Neurospora crassa NCU06464 (Translationally-controlled tumor protein homolog)

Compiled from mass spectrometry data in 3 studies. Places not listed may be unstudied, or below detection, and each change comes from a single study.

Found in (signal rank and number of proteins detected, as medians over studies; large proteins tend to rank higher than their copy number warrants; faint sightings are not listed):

* conidia — #400 of 3600 (1 study)
* cultured cells — #420 of 3200 (2 studies, 260 to 570)
* mycelium — #500 of 3600 (1 study)